== ZMO1084 Cyclic di-GMP-binding protein, Zymomonas mobilis ==

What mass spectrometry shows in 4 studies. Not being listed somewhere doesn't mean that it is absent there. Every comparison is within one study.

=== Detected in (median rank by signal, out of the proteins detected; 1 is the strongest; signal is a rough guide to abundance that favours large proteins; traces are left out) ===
* cultured cells; no. 1000 of 1500 (3 studies, 920 to 1000)

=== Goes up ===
* 0.3 M ethanol vs untreated minimal medium [Zymomonas mobilis ZM4 cultures grown anaerobically]: 1.6x (n=3)
* 0.6 M ethanol vs untreated minimal medium [Zymomonas mobilis ZM4 cultures grown anaerobically]: 1.6x (n=3)

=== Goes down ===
* 25% hydrolysate vs minimal medium [Zymomonas mobilis ZM4 cultures grown anaerobically]: 1.8x (n=3)
* 50% hydrolysate vs minimal medium [Zymomonas mobilis ZM4 cultures grown anaerobically]: 2.1x (n=3)
* 100% hydrolysate vs minimal medium [Zymomonas mobilis ZM4 cultures grown anaerobically]: 2.3x (n=3)